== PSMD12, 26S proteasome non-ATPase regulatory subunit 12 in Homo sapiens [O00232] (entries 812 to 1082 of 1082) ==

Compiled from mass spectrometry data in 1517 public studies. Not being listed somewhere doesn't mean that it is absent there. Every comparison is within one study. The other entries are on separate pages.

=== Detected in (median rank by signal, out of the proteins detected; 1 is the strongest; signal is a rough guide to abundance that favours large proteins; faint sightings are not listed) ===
induced hepatocytes; #2100 of 5900 (1 study)
Huh7 cells (Homo sapiens with Zika virus); #1200 of 1800 (1 study)
carotid artery; #1300 of 2200 (1 study)
pheochromocytoma cells; #1700 of 3600 (1 study)
colorectal adenoma; #2000 of 5200 (2 studies, 1300 to 2700)
jejunal mucosa; #2200 of 6400 (1 study)
SCC-25 cells; #1600 of 3300 (1 study)
uterine fluid; #1400 of 2400 (1 study)
pancreatic cancer cell lines; #1700 of 3500 (1 study)
colon submucosa/wall; #1600 of 3000 (1 study)
amnion; #1300 of 2100 (1 study)
oral squamous cell carcinoma; #1900 of 4600 (1 study)
HSC-6 cells; #1600 of 3200 (1 study)
PEO1 cells; #2300 of 6300 (1 study)
HCT-15 cells; #2200 of 5900 (2 studies, 520 to 3900)
occipital cortex; #1800 of 3800 (1 study)
pancreatic stroma; #1300 of 2000 (1 study)
type 2 skeletal muscle fibers; #1300 of 1900 (1 study)
hippocampus; #1900 of 4200 (3 studies, 810 to 2000)
epithelial cells; #1600 of 2900 (1 study)
intracellular in epithelial cells (Pseudomonas aeruginosa with Homo sapiens); #1900 of 4200 (1 study)
spleen; #1700 of 3200 (1 study)
BeWo b30 cells; #1900 of 4000 (1 study)
temporal lobe; #1800 of 3800 (1 study)
frontal cortex; #1800 of 3700 (5 studies, 900 to 2200)
infrarenal aorta; #1500 of 2300 (1 study)
ascending colon; #1400 of 2300 (1 study)
HFF cells infected with parasites (Toxoplasma gondii with Homo sapiens); #2000 of 4000 (1 study)
B cells; #1700 of 2900 (3 studies, 1300 to 2000)
ReN-derived astrocytes; #1500 of 2300 (1 study)
medulla oblongata; #1700 of 2900 (1 study)
trigeminal ganglion; #1500 of 2300 (1 study)
parietal cortex; #2000 of 3700 (1 study)
muscle-tendon tissue; #1800 of 3000 (1 study)
aortic valve; #2000 of 3800 (1 study)
RMG-1 cells; #1700 of 2500 (1 study)
VL-17A cells; #2800 of 6100 (1 study)
kidney tubules; #3200 of 5000 (1 study)

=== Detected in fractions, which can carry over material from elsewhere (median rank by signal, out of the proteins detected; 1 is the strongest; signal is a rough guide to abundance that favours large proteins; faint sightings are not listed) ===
iPSC-derived motor neurons, synaptosomes; #160 of 3300 (1 study)
HT-1197 cells, amyloid fraction; #110 of 1500 (1 study)
HEK293 cells, polysome fractions 9-10; #210 of 2900 (1 study)
K562 cells, NP-40-soluble fraction; #310 of 5400 (1 study)
iPSC-derived cortical neurons, insoluble fraction; #260 of 3200 (1 study)
fibroblasts, cytosol; #360 of 6100 (1 study)
MT-2 cells, culture medium (Homo sapiens with human T-lymphotropic virus 1); #140 of 830 (1 study)
endothelial cells, extracellular vesicles; #160 of 1100 (1 study)
Expi293F cells, extracellular vesicles; #270 of 2900 (1 study)
fibroblasts, cytosol (Homo sapiens with Murine respirovirus); #390 of 5900 (1 study)
HIPEC cells, extracellular vesicles (Homo sapiens with Human betaherpesvirus 5); #240 of 2300 (1 study)
MM.1S cells, cell surface; #280 of 2900 (1 study)
red blood cells, membranes; #150 of 770 (2 studies, 130 to 170)
MIA PaCa-2 cells, membranes; #270 of 2300 (1 study)
RT4 cells, amyloid fraction; #210 of 1300 (1 study)
MDS-L cells, nucleus; #280 of 2400 (1 study)
LAPC-4 cells, extracellular vesicles; #440 of 5600 (1 study)
HEK293T cells, microsomes; #480 of 6400 (1 study)
PANC-1 cells, extracellular vesicles; #320 of 2500 (1 study)
HEK293 cells, cytosol; #380 of 3500 (1 study)
HIPEC cells, extracellular vesicles; #320 of 2200 (1 study)
Huh7 cells, cytoplasm; #520 of 5700 (1 study)
K562 cells, lysosomal insoluble fraction; #420 of 3600 (1 study)
DiFi cells, extracellular nanoparticles; #250 of 1300 (1 study)
Jurkat cells, extracellular vesicles; #400 of 3100 (2 studies, 310 to 490)
IMR-90 cells, soluble fraction; #610 of 7100 (1 study)
KE-37 cells, centrosomes; #410 of 3000 (1 study)
HEK293T cells, FUS droplets; #370 of 2400 (1 study)
breast fibroblasts, extracellular vesicles; #260 of 1100 (1 study)
MDA-MB-231 cells, cytosol; #500 of 4200 (1 study)
engineered vascular tissue, ECM-enriched extract (guanidine); #700 of 7800 (1 study)
breast adipose tissue, extracellular vesicles; #380 of 2300 (1 study)
P493-6 cells, membranes; #410 of 2700 (1 study)
IMR-90 cells, insoluble fraction; #680 of 7300 (1 study)
naive pluripotent stem cells, chromatin; #600 of 5600 (1 study)
BEAS-2B cells, cytoplasm; #500 of 3800 (1 study)
fibroblasts, nucleus; #670 of 6600 (1 study)
HEK293T cells, extracellular vesicles; #380 of 2100 (2 studies, 370 to 390)
HEK293F cells, cytoplasm; #630 of 5700 (1 study)
SW480 cells, extracellular vesicles; #380 of 2000 (1 study)
foreskin fibroblasts, nucleus; #560 of 4500 (1 study)
MDA-MB-231 cells, sheddome supernatant; #390 of 2100 (1 study)
pancreatic cancer cell lines, culture medium; #560 of 4100 (1 study)
vascular smooth muscle cells, extracellular vesicles; #560 of 3900 (1 study)
LNCaP cells, extracellular vesicles; #550 of 3800 (1 study)
SHEP21N cells, membranes; #510 of 3200 (1 study)
fibroblasts, nucleus (Homo sapiens with Murine respirovirus); #730 of 6600 (1 study)
metastatic melanoma tissue, extracellular vesicles; #700 of 6000 (1 study)
HCT116 cells, nucleus; #490 of 2900 (2 studies, 290 to 690)
MOLM-14 cells, extracellular vesicles; #490 of 2800 (1 study)
fibroblasts, organelles; #760 of 6700 (1 study)
engineered vascular tissue, soluble extract; #850 of 8100 (1 study)
brain microvascular endothelial cells, extracellular vesicles; #450 of 2200 (2 studies, 230 to 670)
MIHA cells, extracellular vesicles; #410 of 1800 (1 study)
HEK293 cells, soluble fraction; #630 of 4300 (1 study)
MHCC97L cells, extracellular vesicles; #380 of 1500 (1 study)
HEK293F cells, cytosol; #540 of 2900 (1 study)
HEK293T cells, REEP5-positive ER membrane vesicles; #600 of 3700 (1 study)
virions (Human betaherpesvirus 5 with Homo sapiens); #490 of 2300 (2 studies, 480 to 500)
kidney organoids, cellular fraction; #660 of 4100 (1 study)
angular gyrus, Sarkosyl-soluble fraction; #660 of 4000 (1 study)
fibroblasts, organelles (Homo sapiens with Murine respirovirus); #860 of 6700 (1 study)
colorectal cancer cell lines, culture medium; #680 of 4100 (1 study)
MDA-MB-231 cells, culture medium; #570 of 2800 (2 studies, 490 to 650)
fetal cortex cerebroids, soluble ECM fraction; #560 of 2800 (1 study)
BLaER1 cells, chromatin; #740 of 4800 (1 study)
primary NK cells, extracellular vesicles; #450 of 1700 (1 study)
U2OS cells, nucleus; #600 of 3100 (1 study)
apoptotic bodies, extracellular vesicles; #520 of 2200 (1 study)
MHCCLM3 cells, extracellular vesicles; #430 of 1500 (1 study)
virions (Zaire ebolavirus with Homo sapiens); #640 of 3300 (1 study)
AC16 cells, extracellular vesicles; #500 of 2000 (1 study)
MEG-01 cells, secretome; #550 of 2300 (1 study)
MCF-7 cells, extracellular vesicles; #510 of 2000 (2 studies, 440 to 580)
HCT116 cells, cytoplasm; #620 of 3000 (2 studies, 600 to 640)
HCT116 cells, extracellular vesicles; #490 of 1800 (1 study)
HBEC34-KT cells, culture medium; #810 of 5000 (1 study)
AMO-1 cells, cell surface; #660 of 3300 (3 studies, 400 to 740)
kidney organoids, extracellular matrix; #690 of 3500 (1 study)
lung cancer cell lines, culture medium; #750 of 4100 (1 study)
MDA-MB-468 cells, culture medium; #580 of 2400 (1 study)
cancer-associated fibroblasts, culture medium; #750 of 4100 (1 study)
NGP cells, plasma membrane; #890 of 5500 (1 study)
myotubes, culture medium; #600 of 2500 (1 study)
fetal cortex cerebroids, insoluble extracellular matrix fraction; #620 of 2500 (1 study)
RKO cells, culture medium; #590 of 2200 (1 study)
ASC52telo cells, extracellular vesicles; #760 of 3700 (1 study)
HUVEC, culture medium; #700 of 3100 (1 study)
pancreatic stellate cells, culture medium; #600 of 2100 (1 study)
brain white matter, myelin; #880 of 4600 (1 study)
U937 cells, culture medium; #610 of 2100 (1 study)
cerebral cortex, synaptoneurosomes; #990 of 5400 (1 study)
iPSC-derived cardiac fibroblast matrix, decellularized extracellular matrix; #1000 of 5700 (1 study)
trophectoderm stem cells, extracellular vesicles; #670 of 2300 (1 study)
KG-1a cells, SMA-resistant membranes; #730 of 2700 (1 study)
foreskin fibroblasts, cytoplasm; #1100 of 5900 (1 study)
pancreatic cancer cell lines, cell surface; #880 of 3600 (1 study)
liver, microsomes; #920 of 3800 (1 study)
16HBE14o- cells, microvesicles; #920 of 3800 (1 study)
umbilical vein endothelial cells, mitochondria; #810 of 2900 (1 study)
NCI-H358 cells in decellularized lung scaffold, extracellular matrix extract (Homo sapiens with Rattus norvegicus); #820 of 3000 (1 study)
pancreatic cancer cell lines, nucleus; #800 of 2800 (1 study)
PC-3 cells, membranes; #1000 of 4600 (1 study)
retina, RIPA buffer extract; #1100 of 4600 (1 study)
nasal epithelial cells, mucus; #1000 of 4000 (1 study)
MDA-MB-231 cells, nucleus; #1100 of 4600 (1 study)
PC-3 cells, extracellular vesicles; #1000 of 3600 (1 study)
bronchial epithelial cells, mucus; #1100 of 4000 (1 study)
LS1034 cells, culture medium; #1300 of 5700 (1 study)
HEK293F cells, nucleus; #1300 of 5100 (1 study)
hippocampus, lysis buffer extract; #1200 of 4300 (1 study)
neuroblastoma xenograft, plasma membrane; #1200 of 4300 (1 study)
spinal cord, synaptoneurosomes; #1400 of 5500 (1 study)
A549 cells, late endosomes (Homo sapiens with Influenza A virus); #1800 of 7200 (1 study)
cerebral cortex, microvessels; #1700 of 6100 (1 study)
A549 cells, early endosomes (Homo sapiens with Influenza A virus); #2100 of 7400 (1 study)

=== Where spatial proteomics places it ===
proteasome; U2OS cells, Flp-In 293 cells, HEK293 cells, iPSC-CMs, CFBE41o- cells, A549 cells

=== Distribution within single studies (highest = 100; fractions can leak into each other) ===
pleura cancer cell lines 100, thyroid cancer cells 92, central nervous system cancer cell lines 70, kidney cancer cell lines 68, down to bone cancer cell lines 37
HBMEC/ciB cells plasma membrane 100, HBMEC/ciB cells crude membranes 87, hCMEC/D3 cells crude membranes 46, hCMEC/D3 cells plasma membrane 40
fractions of trophectoderm stem cells: whole 100, extracellular vesicles 78, nanovesicles 16
HPAC cells 100, SW1990 cells 88, AsPC-1 cells 88, Panc 10.05 cells 56, down to PANC-1 cells 54
GIN31 cells 100, GIN8 cells 55, GIN28 cells 42, astrocytes 42
reticulocytes 100, bone marrow reticulocytes 66, red blood cells 43
fractions of neural stem cells: cytosol 100, whole 82, nucleus 25
fractions of MDA-MB-231 cells: small extracellular vesicles 100, blebbisomes 65, motile vesicles 42, large extracellular vesicles 28

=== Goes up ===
human 22Rv1 prostate cancer cells | PeS-9 (4 µM, 48 h) vs DMSO vehicle | 1.5-fold (n=3)
human Calu-3 cells | SARS-CoV-2 infection (24 h) vs mock | 1.5-fold (n=3)
10-week cortical organoids differentiated from human induced pluripotent stem cells vs human induced pluripotent stem cells (UCLiOO017-A-1 line) | cortical organoids (IDMA medium) vs undifferentiated iPSCs | 2.3-fold (n=3)
10-week cortical organoids differentiated from human induced pluripotent stem cells vs human induced pluripotent stem cells (UCLiOO017-A-1 line) | cortical organoids (BrainPhys medium) vs undifferentiated iPSCs | 2.3-fold (n=3)
crude chromatin fraction of human HEK293 cells | heat shock vs control | 5-fold (n=3)
crude chromatin fraction of human HEK293 cells | heat shock followed by recovery vs control | 3.6-fold (n=3)
urea-soluble insoluble fraction of human HEK293 cells transfected with huntingtin exon 1 constructs | Httex1 72Q-GFP vs GFP alone | 3.2-fold (n=3)
mitochondria isolated from human HEK293 cells | MG132 vs untreated, in wild type | 1.7-fold (n=3)
mitochondria isolated from human HEK293 cells | GTPBP8 knockout vs wild type | 2.8-fold (n=3)
human HEK293T cells | cysteine-free medium vs complete medium (24 h) | 1.6-fold (n=4)
human HEK293T cells | MG132 vs DMSO in complete medium | 1.8-fold (n=4)
human HEK293T cells | MG132 vs DMSO in cysteine-free medium | 3.6-fold (n=4)
human HEK293T cells | MLN4924 vs DMSO in cysteine-free medium | 1.9-fold (n=4)
human Huh7.5 hepatoma cells transduced with lentivirus | dengue virus 2 infection vs mock, in empty-vector control cells | 1.6-fold (n=5)
immortalized human KM155C25 skeletal muscle satellite cells | differentiation day 4 (96 h) vs proliferating myoblasts (day -1) | 1.4-fold (n=3)
fresh-frozen tumour tissue from patients with liver or bile duct cancers | hepatocellular carcinoma vs intrahepatic cholangiocarcinoma on normal liver | 2.1-fold (n=6)
human MDA-MB-435 cells | CPYPP (10 µM, 24 h) vs untreated | 1.6-fold (n=2)
mitochondria isolated from human MOLM-13 Cas9-expressing leukemia cells | COX4I1 sgRNA vs control sgRNA | 1.3-fold (n=3)
human NCI-H510 small cell lung cancer cells with doxycycline-inducible ONECUT2 | ONECUT2 induction with doxycycline vs uninduced | 1.5-fold (n=4)
single human PC3 prostate cancer cells | cisplatin-induced drug-resistant cells vs parental | 2.1-fold (n=72)
human SKBR3 cells | 10-fold excess cysteine vs complete medium (24 h) | 1.5-fold (n=3)
full-thickness skin biopsies from leg wounds of healthy older adults | 7 days after wounding vs 1 day after wounding | 1.3-fold (n=14)
formalin-fixed paraffin-embedded soft tissue sarcoma tumours from patients | leiomyosarcoma vs undifferentiated pleomorphic sarcoma | 2.3-fold (n=10)
chromatin fraction of human U2OS ARH3 knockout cells | olaparib vs DMSO, both ARH3 knockout with 90 min H2O2 | 1.6-fold (n=4)

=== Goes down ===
human hiPSC-derived Ngn2-induced neurons vs human hiPSCs | Ngn2-induced neurons (18 days) vs hiPSCs | 1.6-fold (n=2)
day-12 induced neurons derived from human H9 embryonic stem cells | FAM134A/B/C, TEX264 and CCPG1 quintuple knockout vs wild type | 1.3-fold (n=3)
day-12 induced neurons derived from human H9 embryonic stem cells | CCPG1 loss added to FAM134A/B/C and TEX264 quadruple knockout (quintuple vs quadruple knockout) | 1.3-fold (n=3)
human Ff-I01 iPSCs differentiated into hepatocyte-like cells in 2D culture | day 11 of differentiation vs day 0 iPSCs | 1.3-fold (n=3)
human Ff-I01 iPSCs differentiated into hepatocyte-like cells in 2D culture | day 13 of differentiation vs day 0 iPSCs | 1.6-fold (n=3)
human Ff-I01 iPSCs differentiated into hepatocyte-like cells in 2D culture | day 17 of differentiation vs day 0 iPSCs | 1.9-fold (n=2)
human Ff-I01 iPSCs differentiated into hepatocyte-like cells in 2D culture | day 21 of differentiation vs day 0 iPSCs | 1.3-fold (n=3)
human PaTu-8902 pancreatic cancer cells | 500 nM brequinar (7 days) vs DMSO | 1.3-fold (n=3)
human erythrocytes isolated from peripheral blood vs human circulating reticulocytes isolated from peripheral blood | erythrocytes vs circulating reticulocytes | 1.9-fold (n=4)
human SH-SY5Y neuroblastoma cells | differentiated vs undifferentiated, wild type | 1.6-fold (n=3)
formalin-fixed paraffin-embedded soft tissue sarcoma tumours from patients | synovial sarcoma vs undifferentiated pleomorphic sarcoma | 1.7-fold (n=8)
human SW620 colorectal cancer cells | oxaliplatin vs untreated, both with OGT knockdown | 1.8-fold (n=3)
culture supernatant of human THP-1 cells | TNF plus cycloheximide (24 h) vs before treatment | 2.8-fold (n=4)

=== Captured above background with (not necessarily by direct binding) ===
anti-FLAG pull-downs from human 293GP cells | FLAG-RSK3 pull-down vs empty FLAG vector pull-down | quantified only in FLAG-RSK3 (n=3)
synthetic peptide pull-downs from human A375 melanoma cell lysate | RUNX1 Leu276 peptide pull-down vs beads only | 8.2-fold (n=3)
anti-HA pull-downs from human A549 cells expressing HA-tagged viral proteins | HA-SARS-CoV ORF3b pull-down vs control pull-down | 4-fold (n=4)
streptavidin pull-downs of biotinylated proteins from human cells expressing APEX constructs | APEX-KCNK3 pull-down vs YFP or empty-vector control | quantified only in APEX-KCNK3 (n=3)
Sid-bait resin pull-downs from human cultured cells | Sid bait pull-down vs resin without bait, untreated cells | quantified only in untreated, Sid (n=3)
Sid-bait resin pull-downs from human cultured cells | Sid bait pull-down vs resin without bait, monensin-treated cells | quantified only in monensin, Sid (n=3)
immunoprecipitates from parental human HCT116 cells | HUWE1 pull-down vs IgG control, parental cells | quantified only in Parental HUWE1 IP (n=3)
streptavidin pull-downs from human HCT116 cells | PSMB4-tagged pull-down vs untagged wild-type control, not crosslinked | 130-fold (n=3)
streptavidin pull-downs from human HCT116 cells | RPN11-tag pull-down vs untagged wild-type control, both crosslinked | 240-fold (n=2)
streptavidin pull-downs from human HCT116 cells | RPN11-biotin pull-down vs untagged wild-type control, not crosslinked | 1400-fold (n=2)
streptavidin pull-downs from human HCT116 cells | RPN1-biotin pull-down vs untagged wild-type control, not cross-linked | 2100-fold (n=2)
streptavidin pull-downs from in situ SDA-photo-crosslinked human HCT116 cells | biotin-tagged PSMB4 pull-down vs untagged wild-type control, both crosslinked | 85-fold (n=3)
affinity enrichments from human HEK293 cell extracts | ubiquitin bait vs empty beads | 82-fold (n=3)
affinity enrichments from human HEK293 cell extracts | pS65-ubiquitin bait vs empty beads | 7.4-fold (n=3)
affinity enrichments from human HEK293 cell extracts | non-hydrolyzable pS65-ubiquitin bait vs empty beads | 18-fold (n=3)
streptavidin pull-downs of biotinylated proteins from human HEK293 (Flp-In T-REx) cells expressing PSMA4-miniTurbo vs streptavidin pull-downs of biotinylated proteins from human HEK293 (Flp-In T-REx) cells expressing miniTurbo alone | PSMA4-miniTurbo pull-down vs miniTurbo-only control pull-down, both untreated | 4.4-fold (n=4)
Strep-Tactin pull-downs from human HEK293 Jump-In cells expressing Strep-HA tagged bait | SLC6A8 wild-type pull-down vs GFP alone | 8.6-fold (n=2)
streptavidin pull-downs of probe-labelled HEK293 cell lysate | alkyne probe ABP865 pull-down vs DMSO | 2.2-fold (n=3)
anti-HA pull-downs from human HEK293T cells transiently transfected with plasmid | HA-ACKR3 pull-down vs empty plasmid mock pull-down | 37-fold (n=3)
anti-FLAG Virotrap particle pull-downs from human HEK293T cells | mature ISG15 bait vs eDHFR bait, both with interferon-α for 24 h | 2.6-fold (n=4)
anti-FLAG Virotrap particle pull-downs from human HEK293T cells | non-conjugatable ISG15 bait vs eDHFR bait, both with interferon-α for 24 h | 2.7-fold (n=4)
anti-FLAG Virotrap particle pull-downs from human HEK293T cells | ISG15 precursor bait vs eDHFR bait, both with interferon-α for 24 h | 2.2-fold (n=4)
Strep-Tactin pull-downs from human HEK293T cell lysate | ubiquitin pull-down vs empty beads | 14-fold (n=3)
Strep-Tactin pull-downs from human HEK293T whole cell extract | Strep-tagged ubiquitin pull-down vs empty beads | 88-fold (n=3)
anti-GFP pull-downs from human HEK293T cells transiently expressing GFP-fusion proteins | GFP-TRIB3 pull-down vs GFP alone | quantified only in TRIB3 WT (n=3)
anti-GFP pull-downs from human HEK293T cells transiently expressing GFP-fusion proteins | GFP-TRIB3 N-terminal deletion pull-down vs GFP alone | quantified only in TRIB3 dN (n=3)
anti-GFP pull-downs from human HEK293T cells transiently expressing GFP-fusion proteins | GFP-TRIB3 C-terminal deletion pull-down vs GFP alone | quantified only in TRIB3 dC (n=3)
anti-GFP pull-downs from human HEK293T cells transiently expressing GFP-fusion proteins | GFP-TRIB2 pull-down vs GFP alone | quantified only in TRIB2 (n=3)
streptavidin pull-downs from human HEK293T (Flp-In T-REx 293) cells with tetracycline-induced expression of the biotin ligase BirA*, grown with biotin | PSMC2-BirA* pull-down vs BirA* alone | 5.6-fold (n=4)
Virotrap particle anti-FLAG pull-downs from human HEK293T cells | ZFAND1 full-length pull-down vs eDHFR control | 3.2-fold (n=3)
Virotrap particle anti-FLAG pull-downs from human HEK293T cells | ZFAND1 N-terminal proteoform pull-down vs eDHFR control | 2.4-fold (n=3)
Af1521 macrodomain pull-downs from human HEK293T cells expressing YFP-PARP14 vs empty control-bead pull-downs from human HEK293T cells expressing YFP-PARP14 | Af1521 beads vs empty beads, with macrodomain 1 mutant PARP14 expressed | 2-fold (n=5, technical repeats)
BioID2 streptavidin pull-downs from human HEK293T cells | BioID2-LRRK2 pull-down vs BioID2 tag alone | 2.8-fold (n=9)
Strep-Tactin XT pull-downs from human HEK293T cell lysate | E6AP-Ub conjugate pull-down vs empty beads | quantified only in E6AP-Ub bait (n=3)
Strep-Tactin XT pull-downs from human HEK293T cell lysate | E6AP-Ub conjugate pull-down vs ubiquitin bait pull-down | quantified only in E6AP-Ub bait (n=3)
anti-GFP pull-downs from human HEK293T cells transfected with GFP constructs | BBS4-GFP pull-down vs GFP alone | quantified only in BBS4 bait (n=4)
anti-GFP pull-downs from human HEK293T cells transfected with GFP constructs | BBS6-GFP pull-down vs GFP alone | quantified only in BBS6 bait (n=4)
anti-HA pull-downs from human HepG2-NTCP cells transfected with empty vector or HA-tagged hepatitis B virus core protein | HBc-HA pull-down vs empty vector control pull-down | 32-fold (n=3)
anti-His magnetic bead pull-downs from lysates of human Huh7 cells | His-VHHp62 pull-down vs beads without VHHp62 | 2.2-fold (n=3)
RIME pull-downs from human MCF-7 cells | TRIM24 pull-down vs IgG | 2.4-fold (n=4)
streptavidin pull-downs from patient-derived glioblastoma culture U3017MG | surface-biotinylated capture vs control capture, hypoxia | quantified only in Surface hypoxia (n=3)
streptavidin pull-downs from patient-derived glioblastoma culture U3017MG | endocytosed biotinylated capture vs control capture, hypoxia | quantified only in Endocytosed hypoxia (n=3)
affinity enrichments from human SH-SY5Y cell extracts | ubiquitin bait vs empty beads | 55-fold (n=3)
anti-GFP nanobody pull-downs from nuclear extracts of human U2OS cells | YFP-PML pull-down vs wild-type control pull-down, both treated with 1 uM arsenic for 2 h | quantified only in YFP-PML arsenic (n=4)
anti-GFP pull-downs from human U2OS cells | GFP-TPX2 pull-down vs GFP alone | quantified only in GFP-TPX2 (n=3)
immunoprecipitates from human U2OS cells | anti-SUMO2/3 IP vs control IgG IP, in wild-type cells | 2.6-fold (n=3)

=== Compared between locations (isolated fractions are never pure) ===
Homo sapiens | primary adipocytes vs stromal vascular fraction | 1.5-fold higher (n=7)
Homo sapiens CD4+ T cells | nucleus vs cytosol, resting cells | 3.5-fold lower (n=3)
Homo sapiens CD4+ T cells | membrane/organelle fraction vs cytosol, resting cells | 2.1-fold lower (n=3)
cortical brain tissue of healthy adult humans | isolated cerebral vessels vs bulk cortical tissue | 3.2-fold higher (n=4)
Homo sapiens cultured cells | nucleus vs cytoplasm in mock-infected cells | 4.3-fold lower (n=4)
conditioned medium of human DiFi colorectal cancer cells | supermeres vs extracellular vesicle pellet, 2D culture | quantified only in EV pellet 2D (n=3)
conditioned medium of human DiFi colorectal cancer cells | supermeres vs extracellular vesicle pellet, 3D culture | quantified only in EV pellet 3D (n=3)
laser-capture microdissected formalin-fixed lung tissue from humans | fibroblastic foci vs IPF alveoli | 2.8-fold higher (n=12)
Homo sapiens foreskin fibroblasts | nuclear vs cytoplasmic fraction, mock-infected | 2.9-fold higher (n=3)
Homo sapiens plasma membrane | HBMEC/ciB vs hCMEC/D3 plasma membrane | 2.6-fold higher (n=3)
Homo sapiens HEK293F cells | nuclear fraction vs cytoplasmic fraction | 2.1-fold lower (n=4)
Homo sapiens | liver sinusoidal endothelial cells vs hepatocytes | 1.9-fold higher (n=3)
laser-microdissected formalin-fixed paraffin-embedded lung sections from people with idiopathic pulmonary fibrosis | blood vessels vs alveoli | 4.8-fold higher (n=3)
extracellular vesicles from human MDA-MB-231 breast cancer cells | MoVes vs small EVs | 2.3-fold lower (n=3)
human neural stem cells | nucleus vs whole cell input | 3.3-fold lower (n=4)
human neural stem cells | nucleus vs cytosol | 4-fold lower (n=4)
Homo sapiens | hSYN1::dTomato+ neurons vs SOX2::EGFP+ progenitors at day 40 | 1.4-fold higher (n=3)
Homo sapiens | PC3 vs 22RV1 cells, both vehicle controls in full medium | 3.4-fold higher (n=2)
Homo sapiens | subacromial bursa vs supraspinatus tendon | 1.6-fold lower (n=7)
human SW480 colorectal cancer cells | small extracellular vesicles vs cell lysate | 2.3-fold lower (n=3)
human SW480 colorectal cancer cells | large extracellular vesicles vs cell lysate | 2-fold lower (n=3)
human SW480 colorectal cancer cells | small membrane-bound remnants vs cell lysate | 1.6-fold higher (n=3)
human SW620 colorectal cancer cells | large extracellular vesicles vs cell lysate | 7.1-fold lower (n=3)
Homo sapiens trophectoderm stem cells | extruded nanovesicles vs whole cell lysate | 6.5-fold lower (n=5)

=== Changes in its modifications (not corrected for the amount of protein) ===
K221 acetylation (O00232): human HAP1 cells | MS-275 (3 µM, 24 h) vs untreated | 1.5-fold higher (n=3)